**AOG1 (Uncharacterized protein), Arabidopsis thaliana [F4KC44]**

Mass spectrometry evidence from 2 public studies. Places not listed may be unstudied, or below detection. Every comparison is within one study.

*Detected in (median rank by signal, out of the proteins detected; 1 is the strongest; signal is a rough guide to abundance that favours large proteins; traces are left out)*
seed [#1000 of 7800 (1 study)]

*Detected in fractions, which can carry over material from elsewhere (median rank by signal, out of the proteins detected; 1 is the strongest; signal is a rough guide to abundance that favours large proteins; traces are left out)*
seed, polysomes [#1400 of 5300 (1 study)]

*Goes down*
imbibed (48 h) vs freshly harvested seeds, polysomal fraction [seeds of Arabidopsis thaliana accession Col-0]: 4.9× (n=3)